# Protein composition of uninfected Pseudoalteromonas sp. 13-15 cells at the start of a phage infection time course (1 to 420 of 1681)

Pseudoalteromonas sp. 13-15 is a marine gammaproteobacterium, and members of the genus are common on particles in the ocean. Cells were grown in a rich marine medium to mid-to-late exponential phase and then handled exactly like the phage-infected cultures, but without phage. Time zero is 15 minutes after the mock addition, when the cultures were diluted.

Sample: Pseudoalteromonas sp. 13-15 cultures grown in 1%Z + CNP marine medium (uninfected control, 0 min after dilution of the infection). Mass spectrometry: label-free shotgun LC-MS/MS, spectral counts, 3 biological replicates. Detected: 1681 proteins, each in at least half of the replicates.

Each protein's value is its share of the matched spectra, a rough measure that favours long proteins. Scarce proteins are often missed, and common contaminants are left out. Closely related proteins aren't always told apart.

| rank | gene or accession | protein | share (ppm) |
| --- | --- | --- | --- |
| 1 | ATS72_06200 | TonB-dependent receptor | 35000 |
| 2 | ATS72_18685 | TonB-dependent receptor | 14000 |
| 3 | ATS72_09435 | pyruvate dehydrogenase (acetyl-transferring), homodimeric type | 11000 |
| 4 | ATS72_10135 | DNA-directed RNA polymerase subunit beta | 11000 |
| 5 | ATS72_10830 | TonB-dependent siderophore receptor | 10000 |
| 6 | ATS72_10130 | DNA-directed RNA polymerase subunit beta' | 9300 |
| 7 | ATS72_03270 | NAD-glutamate dehydrogenase | 9000 |
| 8 | ATS72_18480 | TonB-dependent receptor | 7900 |
| 9 | ATS72_02605 | hypothetical protein | 7800 |
| 10 | ATS72_14370 | ligand-gated channel protein | 7600 |
| 11 | ATS72_07235 | dipeptidyl carboxypeptidase II | 7500 |
| 12 | ATS72_02205 | flagellar motor protein MotA | 6900 |
| 13 | ATS72_15280 | TonB-dependent siderophore receptor | 6800 |
| 14 | ATS72_16250 | TonB-dependent receptor | 6400 |
| 15 | ATS72_08710 | oxaloacetate decarboxylase subunit alpha | 6200 |
| 16 | ATS72_11395 | ATP synthase subunit beta | 6100 |
| 17 | ATS72_10085 | molecular chaperone GroEL | 5900 |
| 18 | ATS72_10110 | translation elongation factor Tu | 5500 |
| 19 | ATS72_07225 | TonB-dependent receptor | 5500 |
| 20 | ATS72_10140 | 50S ribosomal protein L7/L12 | 5500 |
| 21 | ATS72_11255 | alkaline phosphatase | 5200 |
| 22 | ATS72_00965 | polyribonucleotide nucleotidyltransferase | 5100 |
| 23 | ATS72_04135 | 30S ribosomal protein S1 | 4900 |
| 24 | ATS72_11075 | oligopeptidase B | 4900 |
| 25 | ATS72_18745 | molecular chaperone DnaK | 4700 |
| 26 | ATS72_10415 | hypothetical protein | 4600 |
| 27 | ATS72_16305 | energy transducer TonB | 4600 |
| 28 | ATS72_05370 | ligand-gated channel protein | 4500 |
| 29 | ATS72_11890 | elongation factor G | 4500 |
| 30 | ATS72_04495 | TonB-dependent receptor | 4400 |
| 31 | ATS72_13135 | methyl-accepting chemotaxis protein | 4300 |
| 32 | ATS72_09425 | dihydrolipoyl dehydrogenase | 4200 |
| 33 | ATS72_06950 | TonB-dependent receptor | 4100 |
| 34 | ATS72_11405 | ATP synthase subunit alpha | 4000 |
| 35 | ATS72_16335 | TonB-dependent receptor | 3900 |
| 36 | ATS72_10015 | protease modulator HflK | 3900 |
| 37 | ATS72_09430 | pyruvate dehydrogenase complex dihydrolipoyllysine-residue acetyltransferase | 3800 |
| 38 | ATS72_06800 | ATP-dependent metalloprotease | 3800 |
| 39 | ATS72_03380 | 2-oxoglutarate dehydrogenase E1 component | 3800 |
| 40 | ATS72_05325 | ribonuclease E | 3800 |
| 41 | ATS72_02295 | molecular chaperone HtpG | 3600 |
| 42 | ATS72_03385 | dihydrolipoamide succinyltransferase | 3600 |
| 43 | ATS72_12100 | peptidylprolyl isomerase | 3600 |
| 44 | ATS72_13080 | preprotein translocase subunit SecA | 3400 |
| 45 | ATS72_04155 | DNA gyrase subunit A | 3400 |
| 46 | ATS72_13590 | tyrosine-protein kinase | 3400 |
| 47 | ATS72_12650 | DNA-directed RNA polymerase subunit alpha | 3400 |
| 48 | ATS72_09295 | methyl-accepting chemotaxis protein | 3400 |
| 49 | ATS72_06640 | trigger factor | 3300 |
| 50 | ATS72_06615 | peptidylprolyl isomerase | 3200 |
| 51 | ATS72_00175 | flagellin | 3200 |
| 52 | ATS72_02950 | amidohydrolase | 3200 |
| 53 | ATS72_10145 | 50S ribosomal protein L10 | 3200 |
| 54 | ATS72_10410 | aconitate hydratase B | 3200 |
| 55 | ATS72_09150 | hypothetical protein | 3100 |
| 56 | ATS72_16330 | hypothetical protein | 3100 |
| 57 | ATS72_00945 | translation initiation factor IF-2 | 3000 |
| 58 | ATS72_02200 | DUF3450 domain-containing protein | 3000 |
| 59 | ATS72_13215 | secretin | 2900 |
| 60 | ATS72_06625 | endopeptidase La | 2900 |
| 61 | ATS72_07535 | NADH:ubiquinone reductase (Na(+)-transporting) subunit F | 2900 |
| 62 | ATS72_10500 | glutamine synthetase | 2900 |
| 63 | ATS72_11260 | alkaline phosphatase | 2900 |
| 64 | ATS72_18085 | ligand-gated channel protein | 2900 |
| 65 | ATS72_08945 | porin | 2900 |
| 66 | ATS72_02455 | carbamoyl phosphate synthase large subunit | 2900 |
| 67 | ATS72_11415 | F0F1 ATP synthase subunit B | 2900 |
| 68 | ATS72_11080 | peptidase S8 | 2900 |
| 69 | ATS72_06030 | acyl-CoA dehydrogenase | 2900 |
| 70 | ATS72_02225 | hypothetical protein | 2800 |
| 71 | ATS72_04450 | peptidase M13 | 2800 |
| 72 | ATS72_10630 | 50S ribosomal protein L2 | 2800 |
| 73 | ATS72_02000 | glucose-6-phosphate dehydrogenase | 2700 |
| 74 | ATS72_10010 | protease modulator HflC | 2700 |
| 75 | ATS72_08630 | hybrid sensor histidine kinase/response regulator | 2700 |
| 76 | ATS72_15035 | peptidase M16 | 2700 |
| 77 | ATS72_16300 | DUF3450 domain-containing protein | 2700 |
| 78 | ATS72_06515 | 30S ribosomal protein S2 | 2700 |
| 79 | ATS72_18180 | paraslipin | 2700 |
| 80 | ATS72_17655 | methyl-accepting chemotaxis protein | 2600 |
| 81 | ATS72_03000 | alanine dehydrogenase | 2600 |
| 82 | ATS72_07560 | NADH:ubiquinone reductase (Na(+)-transporting) subunit A | 2600 |
| 83 | ATS72_02945 | amidohydrolase | 2600 |
| 84 | ATS72_05635 | peptidoglycan-associated lipoprotein | 2600 |
| 85 | ATS72_12290 | chemotaxis protein | 2600 |
| 86 | ATS72_09760 | protein-export membrane protein SecD | 2500 |
| 87 | ATS72_06770 | chemotaxis protein | 2500 |
| 88 | ATS72_03370 | succinate dehydrogenase flavoprotein subunit | 2500 |
| 89 | ATS72_12600 | 50S ribosomal protein L6 | 2400 |
| 90 | ATS72_10640 | 50S ribosomal protein L4 | 2400 |
| 91 | ATS72_18000 | S9 family peptidase | 2400 |
| 92 | ATS72_15865 | glycogen phosphorylase | 2300 |
| 93 | ATS72_04530 | TonB-dependent receptor | 2300 |
| 94 | ATS72_10150 | 50S ribosomal protein L1 | 2300 |
| 95 | ATS72_10615 | 30S ribosomal protein S3 | 2300 |
| 96 | ATS72_00790 | multifunctional fatty acid oxidation complex subunit alpha | 2300 |
| 97 | ATS72_08210 | Zn-dependent hydrolase | 2200 |
| 98 | ATS72_13470 | mechanosensitive ion channel protein | 2200 |
| 99 | ATS72_15900 | efflux transporter periplasmic adaptor subunit | 2200 |
| 100 | ATS72_04240 | signal peptide peptidase SppA | 2200 |
| 101 | ATS72_11700 | phage shock protein A | 2100 |
| 102 | ATS72_01825 | GGDEF domain-containing protein | 2100 |
| 103 | ATS72_11370 | alkaline phosphatase | 2100 |
| 104 | ATS72_02955 | isocitrate dehydrogenase, NADP-dependent | 2100 |
| 105 | gi|113574 | Contaminant_ALBU_BOVIN SERUM ALBUMIN PRECURSOR. (sp | 2100 |
| 106 | ATS72_06475 | outer membrane protein assembly factor BamA | 2100 |
| 107 | ATS72_08035 | phosphoribosylformylglycinamidine synthase | 2100 |
| 108 | ATS72_05005 | S9 family peptidase | 2000 |
| 109 | ATS72_15285 | porin | 2000 |
| 110 | ATS72_07550 | NADH:ubiquinone reductase (Na(+)-transporting) subunit C | 2000 |
| 111 | ATS72_09060 | outer membrane channel protein TolC | 2000 |
| 112 | ATS72_04290 | 50S ribosomal protein L20 | 1900 |
| 113 | ATS72_10645 | 50S ribosomal protein L3 | 1900 |
| 114 | ATS72_12585 | 50S ribosomal protein L5 | 1900 |
| 115 | ATS72_10495 | GTP-binding protein TypA | 1900 |
| 116 | ATS72_05550 | TonB-dependent receptor | 1800 |
| 117 | ATS72_12570 | membrane assembly protein AsmA | 1800 |
| 118 | ATS72_16835 | isocitrate lyase | 1800 |
| 119 | ATS72_09000 | ribosomal protein S6 modification protein | 1800 |
| 120 | ATS72_03250 | hypothetical protein | 1800 |
| 121 | ATS72_18720 | peptidase M16 | 1800 |
| 122 | ATS72_05465 | cytochrome C oxidase Cbb3 | 1800 |
| 123 | ATS72_18600 | MexE family multidrug efflux RND transporter periplasmic adaptor subunit | 1800 |
| 124 | ATS72_11095 | acriflavin resistance protein | 1800 |
| 125 | ATS72_03475 | peptidase M28 | 1800 |
| 126 | ATS72_11470 | membrane protein insertase YidC | 1700 |
| 127 | ATS72_11505 | DNA gyrase subunit B | 1700 |
| 128 | ATS72_05900 | acyl-CoA dehydrogenase | 1700 |
| 129 | ATS72_14785 | phosphate-binding protein | 1700 |
| 130 | ATS72_02150 | amidohydrolase | 1700 |
| 131 | ATS72_18605 | multidrug efflux RND transporter permease subunit | 1700 |
| 132 | ATS72_13065 | peptidase M13 | 1700 |
| 133 | ATS72_09390 | malate dehydrogenase | 1700 |
| 134 | ATS72_07750 | ligand-gated channel protein | 1600 |
| 135 | ATS72_13800 | TonB-dependent receptor | 1600 |
| 136 | ATS72_12645 | 30S ribosomal protein S4 | 1600 |
| 137 | ATS72_12700 | type II secretion system protein GspD | 1600 |
| 138 | ATS72_00185 | flagellin | 1600 |
| 139 | ATS72_06760 | hypothetical protein | 1600 |
| 140 | ATS72_04505 | glucan 1,4-alpha-glucosidase | 1600 |
| 141 | ATS72_04255 | pyruvate kinase | 1600 |
| 142 | ATS72_16810 | aminopeptidase | 1500 |
| 143 | ATS72_10120 | 30S ribosomal protein S7 | 1500 |
| 144 | ATS72_04555 | hypothetical protein | 1500 |
| 145 | ATS72_09815 | phosphate ABC transporter, permease protein PstA | 1500 |
| 146 | ATS72_04475 | phosphogluconate dehydratase | 1500 |
| 147 | ATS72_13600 | acetylneuraminic acid synthetase | 1500 |
| 148 | ATS72_09800 | TIGR00153 family protein | 1500 |
| 149 | ATS72_04550 | DNA topoisomerase I | 1500 |
| 150 | ATS72_17885 | TonB-dependent receptor | 1500 |
| 151 | ATS72_09810 | phosphate ABC transporter ATP-binding protein | 1500 |
| 152 | ATS72_13580 | polysaccharide biosynthesis protein | 1500 |
| 153 | ATS72_03390 | succinate--CoA ligase subunit beta | 1500 |
| 154 | ATS72_06910 | chemotaxis protein | 1500 |
| 155 | ATS72_14730 | cation acetate symporter | 1500 |
| 156 | ATS72_06755 | ligand-gated channel | 1500 |
| 157 | ATS72_17190 | TonB-dependent receptor | 1500 |
| 158 | ATS72_15585 | acyl-CoA dehydrogenase | 1500 |
| 159 | ATS72_13480 | polysaccharide biosynthesis protein | 1400 |
| 160 | ATS72_12400 | methyl-accepting chemotaxis protein | 1400 |
| 161 | ATS72_10810 | transcription termination factor Rho | 1400 |
| 162 | ATS72_06510 | translation elongation factor Ts | 1400 |
| 163 | ATS72_01470 | peptidase M16 | 1400 |
| 164 | ATS72_10095 | hypothetical protein | 1400 |
| 165 | ATS72_07695 | bifunctional proline dehydrogenase/L-glutamate gamma-semialdehyde dehydrogenase | 1400 |
| 166 | ATS72_18750 | molecular chaperone DnaJ | 1400 |
| 167 | ATS72_15275 | DNA recombination/repair protein RecA | 1300 |
| 168 | ATS72_15895 | MFS transporter | 1300 |
| 169 | ATS72_01235 | ribose-phosphate pyrophosphokinase | 1300 |
| 170 | ATS72_10885 | uroporphyrinogen-III synthase | 1300 |
| 171 | ATS72_18195 | GGDEF domain-containing protein | 1300 |
| 172 | ATS72_02560 | chain-length determining protein | 1300 |
| 173 | ATS72_05780 | phenylalanine--tRNA ligase subunit beta | 1300 |
| 174 | ATS72_00180 | flagellin | 1300 |
| 175 | ATS72_00785 | acetyl-CoA C-acyltransferase FadI | 1300 |
| 176 | ATS72_00940 | transcription termination/antitermination protein NusA | 1300 |
| 177 | ATS72_03755 | S9 family peptidase | 1300 |
| 178 | ATS72_12610 | 30S ribosomal protein S5 | 1200 |
| 179 | ATS72_07350 | hypothetical protein | 1200 |
| 180 | ATS72_13395 | cysteine desulfurase | 1200 |
| 181 | ATS72_02550 | hypothetical protein | 1200 |
| 182 | ATS72_18205 | chemotaxis protein | 1200 |
| 183 | ATS72_10050 | acetyl-CoA carboxylase biotin carboxylase subunit | 1200 |
| 184 | ATS72_10855 | methyl-accepting chemotaxis protein | 1200 |
| 185 | ATS72_00630 | 50S ribosomal protein L19 | 1200 |
| 186 | ATS72_00895 | ATP-dependent RNA helicase | 1200 |
| 187 | ATS72_11400 | F0F1 ATP synthase subunit gamma | 1200 |
| 188 | ATS72_00645 | diguanylate phosphodiesterase | 1200 |
| 189 | ATS72_03375 | succinate dehydrogenase iron-sulfur subunit | 1200 |
| 190 | ATS72_09615 | RNA polymerase sigma factor RpoD | 1200 |
| 191 | ATS72_14605 | chemotaxis protein | 1200 |
| 192 | ATS72_10380 | TonB-dependent receptor | 1200 |
| 193 | ATS72_08545 | 30S ribosomal protein S6 | 1100 |
| 194 | ATS72_09805 | phosphate transport system regulator PhoU | 1100 |
| 195 | ATS72_11905 | DNA degradation protein EddB | 1100 |
| 196 | ATS72_16285 | chemotaxis protein | 1100 |
| 197 | ATS72_06350 | TonB-dependent siderophore receptor | 1100 |
| 198 | ATS72_14400 | hypothetical protein | 1100 |
| 199 | ATS72_10155 | 50S ribosomal protein L11 | 1100 |
| 200 | ATS72_11680 | hypothetical protein | 1100 |
| 201 | ATS72_00540 | pilin biogenesis protein | 1100 |
| 202 | ATS72_07135 | cellulose synthase | 1100 |
| 203 | ATS72_17415 | hypothetical protein | 1100 |
| 204 | ATS72_04300 | translation initiation factor IF-3 | 1100 |
| 205 | ATS72_12635 | 30S ribosomal protein S13 | 1100 |
| 206 | ATS72_03255 | outer membrane lipoprotein-sorting protein | 1100 |
| 207 | ATS72_07245 | glycerophosphodiester phosphodiesterase | 1100 |
| 208 | ATS72_06405 | acetyl-CoA carboxylase carboxyltransferase subunit alpha | 1100 |
| 209 | ATS72_12515 | hypothetical protein | 1100 |
| 210 | ATS72_18570 | phosphoenolpyruvate carboxylase | 1100 |
| 211 | ATS72_16040 | DNA-binding protein HU | 1100 |
| 212 | ATS72_12605 | 50S ribosomal protein L18 | 1100 |
| 213 | ATS72_15310 | hypothetical protein | 1100 |
| 214 | ATS72_00400 | chemotaxis protein CheA | 1000 |
| 215 | ATS72_12655 | 50S ribosomal protein L17 | 1000 |
| 216 | ATS72_07675 | hypothetical protein | 1000 |
| 217 | ATS72_11540 | multifunctional fatty acid oxidation complex subunit alpha | 1000 |
| 218 | ATS72_00755 | protein BatD | 1000 |
| 219 | ATS72_11005 | penicillin acylase family protein | 1000 |
| 220 | ATS72_12580 | 50S ribosomal protein L24 | 1000 |
| 221 | ATS72_13030 | cytochrome c4 | 1000 |
| 222 | ATS72_09820 | phosphate ABC transporter permease | 1000 |
| 223 | ATS72_03440 | phosphoglucomutase, alpha-D-glucose phosphate-specific | 1000 |
| 224 | ATS72_17110 | ferrochelatase | 1000 |
| 225 | ATS72_09765 | preprotein translocase subunit YajC | 1000 |
| 226 | ATS72_02595 | Fe/S-dependent 2-methylisocitrate dehydratase AcnD | 990 |
| 227 | ATS72_06955 | peroxidase | 990 |
| 228 | ATS72_12355 | RNA-binding transcriptional accessory protein | 990 |
| 229 | ATS72_10620 | 50S ribosomal protein L22 | 980 |
| 230 | ATS72_08660 | DNA-binding response regulator | 980 |
| 231 | ATS72_03355 | citrate (Si)-synthase | 980 |
| 232 | ATS72_08530 | 50S ribosomal protein L9 | 970 |
| 233 | ATS72_12575 | 50S ribosomal protein L14 | 970 |
| 234 | ATS72_08275 | histidine kinase | 970 |
| 235 | ATS72_15490 | two-component sensor histidine kinase BarA | 970 |
| 236 | ATS72_02275 | nucleoid-associated protein, YbaB/EbfC family | 960 |
| 237 | ATS72_01785 | cytochrome-c peroxidase | 960 |
| 238 | ATS72_14085 | cytochrome c1 | 960 |
| 239 | ATS72_08195 | ATP-binding protein | 960 |
| 240 | ATS72_15140 | hypothetical protein | 960 |
| 241 | ATS72_13315 | sulfatase modifying factor 1 | 950 |
| 242 | ATS72_05455 | cytochrome c oxidase, cbb3-type subunit II | 950 |
| 243 | ATS72_15515 | phosphopyruvate hydratase | 950 |
| 244 | ATS72_13190 | penicillin-sensitive transpeptidase | 950 |
| 245 | ATS72_13845 | phosphatidylserine decarboxylase | 940 |
| 246 | ATS72_15460 | elongation factor 4 | 930 |
| 247 | ATS72_10650 | 30S ribosomal protein S10 | 930 |
| 248 | ATS72_03490 | sodium ABC transporter permease | 930 |
| 249 | ATS72_06710 | amidophosphoribosyltransferase | 930 |
| 250 | ATS72_06620 | DNA-binding protein HU | 920 |
| 251 | ATS72_09230 |  | 900 |
| 252 | ATS72_07635 | chemotaxis protein | 900 |
| 253 | ATS72_12620 | 50S ribosomal protein L15 | 900 |
| 254 | ATS72_00580 | ATP-dependent chaperone ClpB | 880 |
| 255 | ATS72_07740 | multidrug transporter AcrB | 880 |
| 256 | ATS72_07500 | energy-dependent translational throttle protein EttA | 870 |
| 257 | ATS72_13630 | mannose-1-phosphate guanylyltransferase/mannose-6-phosphate isomerase | 870 |
| 258 | ATS72_07040 | c-type cytochrome biogenesis protein CcmI | 870 |
| 259 | ATS72_16210 | long-chain fatty acid--CoA ligase | 870 |
| 260 | ATS72_03395 | succinate--CoA ligase subunit alpha | 870 |
| 261 | ATS72_16060 | isocitrate dehydrogenase | 860 |
| 262 | ATS72_00135 | flagellar hook protein FlgE | 850 |
| 263 | ATS72_09380 | 50S ribosomal protein L21 | 850 |
| 264 | ATS72_09635 | bifunctional phosphoribosylaminoimidazolecarboxamide formyltransferase/IMP cyclohydrolase | 850 |
| 265 | ATS72_13920 | hypothetical protein | 850 |
| 266 | ATS72_13475 | hypothetical protein | 850 |
| 267 | ATS72_10635 | 50S ribosomal protein L23 | 850 |
| 268 | ATS72_00300 | flagellar M-ring protein FliF | 850 |
| 269 | ATS72_13285 | excinuclease ABC subunit A | 840 |
| 270 | ATS72_04170 | ribonucleoside-diphosphate reductase subunit alpha | 840 |
| 271 | ATS72_06630 | ATP-dependent Clp protease ATP-binding subunit ClpX | 840 |
| 272 | ATS72_04465 | type I glyceraldehyde-3-phosphate dehydrogenase | 840 |
| 273 | ATS72_17445 | nucleoside-diphosphate kinase | 830 |
| 274 | ATS72_16830 | malate synthase G | 820 |
| 275 | ATS72_08170 | serine hydroxymethyltransferase | 820 |
| 276 | ATS72_17905 | hypothetical protein | 820 |
| 277 | ATS72_03450 | 3-methyl-2-oxobutanoate dehydrogenase | 820 |
| 278 | ATS72_13200 | pilus assembly protein PilN | 820 |
| 279 | ATS72_03930 | leucyl aminopeptidase | 820 |
| 280 | ATS72_03400 | hypothetical protein | 810 |
| 281 | ATS72_06365 | hybrid sensor histidine kinase/response regulator | 810 |
| 282 | ATS72_14080 | cytochrome b | 810 |
| 283 | ATS72_12810 | RNA-binding protein | 810 |
| 284 | ATS72_11995 | helix-turn-helix transcriptional regulator | 800 |
| 285 | ATS72_16325 | hypothetical protein | 800 |
| 286 | ATS72_05980 | aspartate--tRNA ligase | 800 |
| 287 | ATS72_09025 | DNA topoisomerase IV subunit A | 800 |
| 288 | ATS72_14050 | serine endoprotease DegQ | 790 |
| 289 | ATS72_08235 | peptidase M17 | 790 |
| 290 | ATS72_09545 | 2,3-bisphosphoglycerate-independent phosphoglycerate mutase | 790 |
| 291 | ATS72_02490 | acriflavin resistance protein | 790 |
| 292 | ATS72_12640 | 30S ribosomal protein S11 | 780 |
| 293 | ATS72_14065 | 50S ribosomal protein L13 | 780 |
| 294 | ATS72_03485 | ABC transporter | 780 |
| 295 | ATS72_18705 | bifunctional UDP-sugar hydrolase/5'-nucleotidase | 780 |
| 296 | ATS72_11105 | hypothetical protein | 780 |
| 297 | ATS72_06905 | ketol-acid reductoisomerase | 770 |
| 298 | ATS72_03265 | RND transporter | 770 |
| 299 | ATS72_02375 | glutamate synthase large subunit | 770 |
| 300 | ATS72_03460 | dihydrolipoamide acetyltransferase | 770 |
| 301 | ATS72_06525 | protein-P-II uridylyltransferase | 760 |
| 302 | ATS72_01230 | 50S ribosomal protein L25/general stress protein Ctc | 750 |
| 303 | ATS72_02215 | biopolymer transporter ExbD | 750 |
| 304 | ATS72_00725 | beta-ketoacyl-[acyl-carrier-protein] synthase I | 750 |
| 305 | ATS72_04305 | threonine--tRNA ligase | 750 |
| 306 | ATS72_15170 | transketolase | 750 |
| 307 | ATS72_08745 | alanine--tRNA ligase | 750 |
| 308 | ATS72_13145 | ATP-dependent protease ATP-binding subunit HslU | 740 |
| 309 | ATS72_10610 | 50S ribosomal protein L16 | 740 |
| 310 | ATS72_15760 | GGDEF-domain containing protein | 740 |
| 311 | ATS72_10575 | sulfite reductase | 740 |
| 312 | ATS72_08100 | flagellar motor protein PomA | 740 |
| 313 | ATS72_08995 | deacylase | 740 |
| 314 | ATS72_10115 | elongation factor G | 740 |
| 315 | ATS72_03300 | GlyGly-CTERM sorting domain-containing protein | 730 |
| 316 | ATS72_13565 | nucleoside-diphosphate sugar epimerase | 730 |
| 317 | ATS72_09010 | zinc transporter ZntB | 730 |
| 318 | ATS72_11910 | porphobilinogen synthase | 730 |
| 319 | ATS72_00110 | chemotaxis protein CheW | 720 |
| 320 | ATS72_11605 | peptidoglycan-binding protein | 720 |
| 321 | ATS72_13195 | pilus assembly protein PilM | 720 |
| 322 | ATS72_10675 | potassium channel protein | 710 |
| 323 | ATS72_04670 | penicillin-binding protein activator LpoB | 710 |
| 324 | ATS72_17020 | hypothetical protein | 710 |
| 325 | ATS72_11190 | ligand-gated channel | 710 |
| 326 | ATS72_17930 | TonB-dependent receptor | 710 |
| 327 | ATS72_16485 | phosphoenolpyruvate synthase | 710 |
| 328 | ATS72_15160 | hypothetical protein | 710 |
| 329 | ATS72_12710 | type II secretion system protein GspF | 710 |
| 330 | ATS72_09590 | signal recognition particle-docking protein FtsY | 700 |
| 331 | ATS72_12470 | hypothetical protein | 700 |
| 332 | ATS72_12590 | 30S ribosomal protein S14 | 700 |
| 333 | ATS72_10815 | hybrid sensor histidine kinase/response regulator | 700 |
| 334 | ATS72_14070 | 30S ribosomal protein S9 | 700 |
| 335 | ATS72_09830 | RNA degradosome polyphosphate kinase | 690 |
| 336 | ATS72_15755 | hydrolase | 690 |
| 337 | ATS72_10600 | 30S ribosomal protein S17 | 690 |
| 338 | ATS72_06500 | ribosome-recycling factor | 690 |
| 339 | ATS72_05570 | hybrid sensor histidine kinase/response regulator | 690 |
| 340 | ATS72_11730 | class II fumarate hydratase | 690 |
| 341 | ATS72_09755 | protein-export membrane protein SecF | 690 |
| 342 | ATS72_03315 | lipid A export permease/ATP-binding protein MsbA | 690 |
| 343 | ATS72_15145 | D-3-phosphoglycerate dehydrogenase | 690 |
| 344 | ATS72_12510 | multidrug ABC transporter ATP-binding protein | 680 |
| 345 | ATS72_10195 | sulfate adenylyltransferase | 680 |
| 346 | ATS72_12460 | TonB-dependent receptor | 680 |
| 347 | ATS72_10605 | 50S ribosomal protein L29 | 670 |
| 348 | ATS72_09170 | hypothetical protein | 670 |
| 349 | ATS72_02970 | ATP-dependent Clp protease ATP-binding subunit ClpA | 660 |
| 350 | ATS72_17410 | outer membrane protein assembly factor BamB | 660 |
| 351 | ATS72_12595 | 30S ribosomal protein S8 | 660 |
| 352 | ATS72_15465 | signal peptidase I | 650 |
| 353 | ATS72_15070 | IMP dehydrogenase | 650 |
| 354 | ATS72_09975 | hybrid sensor histidine kinase/response regulator | 650 |
| 355 | ATS72_17235 | FAD-dependent oxidoreductase | 650 |
| 356 | ATS72_03535 | asparagine--tRNA ligase | 640 |
| 357 | ATS72_02105 | hypothetical protein | 640 |
| 358 | ATS72_02005 | 6-phosphogluconolactonase | 640 |
| 359 | ATS72_15000 | glutamate--tRNA ligase | 640 |
| 360 | ATS72_08905 | transaldolase | 640 |
| 361 | ATS72_16995 | hypothetical protein | 630 |
| 362 | ATS72_18730 | mammalian cell entry protein | 630 |
| 363 | ATS72_12705 | type II secretion system protein GspE | 630 |
| 364 | ATS72_15510 | CTP synthetase | 620 |
| 365 | ATS72_01925 | outer membrane assembly protein BamC | 620 |
| 366 | ATS72_13640 | undecaprenyl-phosphate glucose phosphotransferase | 620 |
| 367 | ATS72_13010 | DNA polymerase I | 610 |
| 368 | ATS72_02530 | GGDEF domain-containing protein | 610 |
| 369 | ATS72_04480 | transcriptional regulator | 610 |
| 370 | ATS72_03145 | adenylosuccinate lyase | 610 |
| 371 | ATS72_08845 | lysine--tRNA ligase | 600 |
| 372 | ATS72_10475 | DNA repair protein | 600 |
| 373 | ATS72_15870 | glucose-1-phosphate adenylyltransferase | 600 |
| 374 | ATS72_05765 | aldehyde dehydrogenase | 600 |
| 375 | ATS72_07565 | trans-2-enoyl-CoA reductase | 600 |
| 376 | ATS72_00600 | magnesium/cobalt efflux protein | 590 |
| 377 | ATS72_11390 | F0F1 ATP synthase subunit epsilon | 590 |
| 378 | ATS72_00565 | outer membrane protein assembly factor BamD | 590 |
| 379 | ATS72_05785 | phenylalanine--tRNA ligase subunit alpha | 590 |
| 380 | ATS72_14530 | hypothetical protein | 590 |
| 381 | ATS72_02220 | energy transducer TonB | 590 |
| 382 | ATS72_03500 | proline--tRNA ligase | 590 |
| 383 | ATS72_09270 | peptidylprolyl isomerase SurA | 580 |
| 384 | ATS72_10570 | sulfite reductase subunit beta | 580 |
| 385 | ATS72_14830 | aminopeptidase PepB | 580 |
| 386 | ATS72_02450 | carbamoyl phosphate synthase small subunit | 580 |
| 387 | ATS72_13320 | rod shape-determining protein | 580 |
| 388 | ATS72_14395 | glycine dehydrogenase (aminomethyl-transferring) | 580 |
| 389 | ATS72_00915 | heat-shock protein | 570 |
| 390 | ATS72_05215 |  | 570 |
| 391 | ATS72_11185 | Nikel transport family protein NikM | 570 |
| 392 | ATS72_07660 | carboxypeptidase | 570 |
| 393 | ATS72_04205 | peptidylprolyl isomerase | 570 |
| 394 | ATS72_17970 | pyridine nucleotide-disulfide oxidoreductase | 570 |
| 395 | ATS72_08145 | 6,7-dimethyl-8-ribityllumazine synthase | 560 |
| 396 | ATS72_09540 | rhodanese-like domain-containing protein | 560 |
| 397 | ATS72_11100 | efflux transporter periplasmic adaptor subunit | 560 |
| 398 | ATS72_13700 | GGDEF domain-containing protein | 560 |
| 399 | ATS72_16315 | biopolymer transporter ExbD | 560 |
| 400 | ATS72_05340 | sulfatase | 550 |
| 401 | ATS72_12625 | preprotein translocase subunit SecY | 550 |
| 402 | ATS72_06375 | hypothetical protein | 550 |
| 403 | ATS72_06730 | acetyl-CoA carboxylase subunit beta | 540 |
| 404 | ATS72_03275 | dihydroorotate dehydrogenase (quinone) | 540 |
| 405 | ATS72_09350 | nucleoid occlusion factor SlmA | 540 |
| 406 | ATS72_16475 | FAD-binding oxidoreductase | 540 |
| 407 | ATS72_07640 | penicillin-binding protein 1B | 540 |
| 408 | ATS72_05740 | hypothetical protein | 530 |
| 409 | ATS72_09600 | 30S ribosomal protein S21 | 530 |
| 410 | ATS72_16085 | GGDEF domain-containing protein | 530 |
| 411 | ATS72_07400 | hypothetical protein | 530 |
| 412 | ATS72_14075 | ubiquinol-cytochrome c reductase iron-sulfur subunit | 530 |
| 413 | ATS72_15780 | choline dehydrogenase | 530 |
| 414 | ATS72_08440 | leucyl aminopeptidase | 530 |
| 415 | ATS72_14765 | phosphoglycerate kinase | 530 |
| 416 | ATS72_11385 | UDP-N-acetylglucosamine diphosphorylase/glucosamine-1-phosphate N-acetyltransferase | 530 |
| 417 | ATS72_01025 | lipoyl synthase | 520 |
| 418 | ATS72_02415 | nucleotide exchange factor GrpE | 520 |
| 419 | ATS72_12465 | pullulanase | 520 |
| 420 | ATS72_03230 | tail-specific protease | 520 |

Outer-membrane TonB-dependent receptors, which import siderophores and other large substrates, are among the most prominent proteins. Spectral counts favour long proteins, which helps explain why large enzymes such as RNA polymerase subunits beta and beta' and NAD-glutamate dehydrogenase rank above small ribosomal proteins.